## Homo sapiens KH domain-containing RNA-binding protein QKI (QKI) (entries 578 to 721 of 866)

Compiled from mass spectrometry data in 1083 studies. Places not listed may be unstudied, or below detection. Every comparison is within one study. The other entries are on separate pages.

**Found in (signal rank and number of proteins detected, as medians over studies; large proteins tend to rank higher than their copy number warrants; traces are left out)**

- N/TERT-1 keratinocytes	#3300 of 6900 (1 study)
- LNCaP AI cells	#3300 of 6700 (1 study)
- T47D cells	#3000 of 5600 (3 studies, 2200 to 4100)
- endometrium	#2500 of 4000 (1 study)
- OCI-Ly1 cells	#3600 of 7900 (1 study)
- cultured cancer cells	#3700 of 8300 (1 study)
- MDA-MB-468 cells	#3300 of 6700 (3 studies, 2000 to 5000)
- craniopharyngioma	#3000 of 5300 (1 study)
- mature monocyte-derived dendritic cells	#2500 of 3800 (1 study)
- osteoblasts	#3500 of 7100 (1 study)
- skin organoid epidermis	#3500 of 7100 (1 study)
- soleus muscle	#2800 of 4700 (2 studies, 1900 to 3700)
- liver spheroids	#3200 of 5900 (1 study)
- exocrine pancreas	#3400 of 6700 (1 study)
- testis	#3100 of 5700 (1 study)
- CaOV3 cells	#3000 of 5000 (1 study)
- bronchial epithelial cells (Homo sapiens with Severe acute respiratory syndrome coronavirus 2)	#3100 of 5400 (1 study)
- SK-N-BE(2) cells (Homo sapiens with Human alphaherpesvirus 3)	#3200 of 5600 (1 study)
- meibomian gland carcinoma cells	#2600 of 3800 (1 study)
- fibroblasts (Homo sapiens with human cytomegalovirus)	#3500 of 6600 (1 study)
- pelvis bone marrow	#3200 of 5500 (1 study)
- BT-20 cells	#3900 of 8100 (1 study)
- DLD-1 cells	#4200 of 9300 (2 studies, 2600 to 5700)
- NIH:OVCAR-3 cells	#3100 of 4900 (1 study)
- bronchial epithelial cells (Homo sapiens with Severe acute respiratory syndrome-related coronavirus)	#3200 of 5400 (1 study)
- HPAC cells	#3500 of 6100 (1 study)
- organotypic epidermis	#3700 of 6700 (1 study)
- HaCaT cells (Homo sapiens with Human alphaherpesvirus 1)	#3700 of 6600 (1 study)
- T2 cells	#3100 of 4700 (1 study)
- urothelial cells (Homo sapiens with BK polyomavirus)	#3900 of 7500 (1 study)
- COR-L24 cells	#4200 of 8500 (1 study)
- KMS-34 cells	#3100 of 4700 (1 study)
- colon mucosa	#3100 of 4600 (2 studies, 2800 to 3400)
- LS180 cells	#4800 of 11000 (1 study)
- urothelial cells	#4000 of 7500 (1 study)
- urinary bladder	#3100 of 4600 (1 study)
- NCI-H292 cells	#3600 of 6000 (1 study)
- lung microvascular endothelial cells	#3200 of 4600 (1 study)
- metastatic pancreatic ductal adenocarcinoma tumor	#4000 of 7000 (1 study)
- bronchial epithelial cells	#3600 of 5500 (1 study)
- SW480 cells	#4200 of 7400 (6 studies, 2900 to 5600)
- K029A cells	#4000 of 6600 (1 study)
- colon organoids	#4100 of 6800 (1 study)
- transplanted colon organoids	#4100 of 6700 (1 study)
- LNCaP cells	#4000 of 6400 (4 studies, 3300 to 4400)
- pancreatic islets	#3800 of 5800 (2 studies, 3200 to 4400)
- HCT116 cells	#4300 of 7300 (12 studies, middle half 3600 to 4600)
- pancreatic neuroendocrine neoplasm	#4300 of 7000 (1 study)
- KM12C cells	#4300 of 6800 (1 study)
- HFFF2 cells (Homo sapiens with Human betaherpesvirus 5)	#4400 of 6800 (1 study)
- pancreas	#4200 of 6200 (3 studies, 1800 to 4300)
- colon goblet cells	#4400 of 6800 (1 study)
- gastric cancer cell lines	#4600 of 7500 (1 study)
- colon cancer cells	#4200 of 6100 (1 study)
- placenta barrier model	#4600 of 7000 (1 study)
- RC-K8 cells	#4900 of 7800 (1 study)
- SW620 cells	#4600 of 6800 (3 studies, 3400 to 4600)
- KCNR cells	#5800 of 8700 (1 study)
- NCI-H660 cells	#6100 of 9500 (1 study)

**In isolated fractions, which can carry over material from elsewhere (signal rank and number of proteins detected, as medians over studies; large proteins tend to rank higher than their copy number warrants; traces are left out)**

- HEK293F cells, nucleus	#380 of 5100 (1 study)
- U2OS cells, nucleus	#310 of 3100 (1 study)
- U2OS cells, microtubule-enriched residue	#340 of 2800 (1 study)
- foreskin fibroblasts, nucleus	#450 of 4500 (1 study)
- prefrontal cortex, extracellular vesicles	#230 of 820 (1 study)
- HEK293 cells, chromatin	#600 of 4500 (1 study)
- HAP1 cells, nucleus	#480 of 2400 (1 study)
- rhabdomyosarcoma cells, membranes	#680 of 4500 (1 study)
- HEK293T cells, gel filtration complex fractions	#420 of 1500 (1 study)
- frontal cortex, sarkosyl-insoluble fraction	#570 of 2100 (1 study)
- naive pluripotent stem cells, chromatin	#960 of 5600 (1 study)
- MDA-MB-231 cells, nucleus	#900 of 4600 (1 study)
- fibroblasts, nucleus	#1200 of 6600 (1 study)
- SHEP21N cells, membranes	#850 of 3200 (1 study)
- KBM-7 cells, chromatin	#860 of 3200 (1 study)
- HEK293 cells, nucleoplasm	#920 of 3700 (2 studies, 700 to 1100)
- fibroblasts, nucleus (Homo sapiens with Murine respirovirus)	#1200 of 6600 (1 study)
- spinal cord, synaptoneurosomes	#1200 of 5500 (1 study)
- glioblastoma cells, mitochondria-associated membranes	#1500 of 7500 (1 study)
- angular gyrus, sarkosyl-insoluble fraction	#1500 of 7500 (1 study)
- cerebral cortex, microvessels	#1400 of 6100 (1 study)
- engineered vascular tissue, soluble extract	#1700 of 8100 (1 study)
- iPSC-derived cardiac fibroblast matrix, decellularized extracellular matrix	#1400 of 5700 (1 study)
- engineered vascular tissue, ECM-enriched extract (guanidine)	#2200 of 7800 (1 study)

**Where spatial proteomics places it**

- nucleus	U2OS cells, NCI-H1568 cells, NCI-H2009 cells, NCI-H727 cells, Flp-In 293 cells, HEK293 cells, SGBS preadipocytes
- nucleosol	HCC827 cells, MCF7 cells, NCI-H322 cells

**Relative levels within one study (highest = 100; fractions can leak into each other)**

- urinary tract cancer cells 100, haematopoietic and lymphoid cancer cell lines 97, central nervous system cancer cell lines 97, soft tissue cancer cell lines 96, down to large intestine cancer cell lines 13
- BT-549 cells 100, HCC1187 cells 78, HCC1569 cells 76, SK-BR-3 cells 63, down to LCC2 cells 42
- CAL-51 cells 100, HCC1143 cells 90, MDA-MB-157 cells 68, SUM149PT cells 65, down to T47D cells 36
- BT-549 cells 100, HCC1599 cells 48, HCC1937 cells 45, MDA-MB-231 cells 45, down to MDA-MB-453 cells 26
- neural progenitor cells 100, induced pluripotent stem cells 12, cortical neurons 8
- Kupffer cells 100, liver sinusoidal endothelial cells 84, hepatic stellate cells 41, hepatocytes 22
- induced pluripotent stem cells 100, HT-29 cells 9, RKO cells 3
- HEL92.1.7 cells 100, NB4 cells 99, MV4-11 cells 95, EOL-1 cells 92, down to U-937 cells 33
- RPMI-7951 cells 100, A375 cells 61, SK-MEL-3 cells 33, SK-MEL-1 cells 29, down to SH-4 cells 15
- Kasumi-10 cells 100, TANOUE cells 92, SEM cells 85, ALL-SIL cells 82, down to TALL-104 cells 20
- SU.86.86 cells 100, KYSE-270 cells 49, COR-L24 cells 12
- embryonic stem cells 100, 2102Ep cells 47, foreskin fibroblasts 37
- HEK293T cells 100, SK-N-AS cells 75, CAL-33 cells 56, Jurkat cells 38
- white adipose tissue 100, stromal vascular fraction 28, adipocytes 15
- HEK293T cells 100, RPE1 cells 82, U2OS cells 80, HCT116 cells 21
- SNU-387 cells 100, SNU-182 cells 94, Hep3B cells 81, Huh7 cells 49, down to HuH-6 cells 16
- K562 cells 100, LPS141 cells 94, SK-MEL-2 cells 75, NCI-H1975 cells 70, down to Jurkat cells 13
- PANC-1 cells 100, AsPC-1 cells 78, MIA PaCa-2 cells 63, SW1990 cells 61, down to Panc 10.05 cells 14
- K562 cells 100, U2OS cells 81, HEK293 cells 79, A549 cells 78, down to RKO cells 7
- SNU-387 cells 100, SNU-182 cells 94, Hep3B cells 81, Huh7 cells 49, down to Huh-6 cells 16
- PANC-1 cells 100, PANC-1 and stellate cell co-culture 63, pancreatic stellate cells 48
- SK-OV-3 cells 100, KURAMOCHI cells 54, JHOC-5 cells 51, ES-2 cells 49, down to NIH:OVCAR-3 cells 15
- BT-549 cells 100, MCF10A cells 49, MDA-MB-231 cells 24

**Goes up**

- vemurafenib (24 h) vs untreated [human A375 melanoma cells]: 2-fold (n=3)
- 24 h after induction vs uninduced, both DMSO vehicle [chromatin fraction of human BLaER1 cells]: 2-fold (n=3)
- DZNep vs vehicle, mock-infected [primary normal human bronchial epithelial cells (NHBE) grown in culture]: 1.5-fold (n=6)
- BT-549 triple-negative breast cancer cells vs non-tumorigenic MCF-10A cells [human BT-549 breast cancer cells vs human MCF-10A breast epithelial cells]: 2.1-fold (n=9)
- 3D culture vs 2D culture [human C3A hepatocellular carcinoma cells]: 1.5-fold (n=3)
- alpha variant SARS-CoV-2 (7 days) vs not infected [human Calu-3 lung adenocarcinoma cells]: 1.3-fold (n=3)
- doxycycline-induced EWSR1-FLI1 knockdown vs untreated [human CHLA-10 Ewing sarcoma cells with doxycycline-inducible EWSR1-FLI1 shRNA]: 2.1-fold (n=3)
- colorectal cancer vs adenoma [colorectal carcinoma tissue vs colorectal adenoma tissue]: 1.7-fold (n=30)
- embryoid bodies vs iPSCs [embryoid bodies differentiated from human hi12 iPSCs vs human hi12 induced pluripotent stem cells]: 1.5-fold (n=3)
- heat shock vs control [crude chromatin fraction of human HEK293 cells]: 1.9-fold (n=3)
- heat shock followed by recovery vs control [crude chromatin fraction of human HEK293 cells]: 1.5-fold (n=3)
- Httex1 72Q vs Httex1 16Q [urea-soluble insoluble fraction of human HEK293 cells transfected with huntingtin exon 1 constructs]: 2-fold (n=3)
- MRPS27 knockout vs wild type [human HEK293 cells]: 1.7-fold (n=4)
- MRPS31 knockout vs wild type [human HEK293 cells]: 1.7-fold (n=4)
- iPSC 201B7 vs parental dermal fibroblasts [human induced pluripotent stem cells 201B7 vs human dermal fibroblasts HDF1388 in culture]: 1.5-fold (n=3)
- activation for 6 h vs unstimulated [human Jurkat T cells]: 1.6-fold (n=3)
- chronic BRAF-inhibitor resistant vs parental, both DMSO-treated [human K029A melanoma cells]: 1.5-fold (n=3)
- differentiation day 2 (48 h) vs proliferating myoblasts (day -1) [immortalized human KM155C25 skeletal muscle satellite cells]: 1.4-fold (n=3)
- differentiation day 3 (72 h) vs proliferating myoblasts (day -1) [immortalized human KM155C25 skeletal muscle satellite cells]: 1.5-fold (n=3)
- differentiation day 4 (96 h) vs proliferating myoblasts (day -1) [immortalized human KM155C25 skeletal muscle satellite cells]: 1.5-fold (n=3)
- lymphocyte-rich hepatocellular carcinoma vs adjacent normal tissue [formalin-fixed paraffin-embedded liver tissue from patients with hepatocellular carcinoma]: 1.9-fold (n=13)
- FGF2 (24 h) vs control [human MCF-7 breast cancer cells]: 2.7-fold (n=3)
- FGF4 (24 h) vs control [human MCF-7 breast cancer cells]: 2-fold (n=3)
- tamoxifen-resistant (TAMR) vs parental, both serum-starved and unstimulated [human MCF7 breast cancer cells]: 1.7-fold (n=3)
- tamoxifen-resistant (TAMR) cells with 4-hydroxytamoxifen vs parental cells in normal medium [human MCF7 breast cancer cells]: 1.8-fold (n=3)
- PMA (96 h) vs untreated [human MO3.13 oligodendroglial cell line]: 1.6-fold (n=3)
- PMA vs untreated [human MO3.13 oligodendroglial cell line]: 1.5-fold (n=3)
- M2a (M-CSF, then IL-4 and IL-13) vs M1 (GM-CSF, then LPS and IFN-γ) [primary human monocyte-derived macrophages differentiated in vitro from blood CD14+ monocytes]: 2.5-fold (n=4)
- IFN-γ (48 h) vs no IFN-γ, both with negative control siRNA [human NCI-H1944 lung adenocarcinoma cells]: 1.3-fold (n=3)
- neural progenitor cells vs pluripotent stem cells [neural progenitor cells differentiated from human induced pluripotent stem cells vs human induced pluripotent stem cells]: 6.3-fold (n=6)
- day 21 neural stem cells vs day 0 iPSCs [3D neural stem cell spheroids derived from human SBAD2 iPSCs by neural induction vs human SBAD2 induced pluripotent stem cells]: 1.7-fold (n=5)
- 5 uM brequinar (7 days) vs DMSO [human PaTu-8902 pancreatic cancer cells]: 1.5-fold (n=3)
- hypoxia (1% O2, 24 h) vs normoxia (20% O2, 24 h) [primary proximal tubular epithelial cells cultured from human kidney]: 1.4-fold (n=3)
- rosiglitazone vs DMSO (8 days) [in vitro differentiated human SGBS adipocytes]: 1.7-fold (n=3)

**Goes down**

- 6 Gy irradiation (48 h) vs untreated, in PBRM1 knockout cells [human 1BR3-hTERT immortalized fibroblasts]: 1.4-fold (n=2)
- 22Rv1 prostate cancer cells vs benign RWPE-1 cells, both in MEM [human 22Rv1 prostate cancer cells vs human RWPE-1 benign prostate epithelial cells]: 3.6-fold (n=3)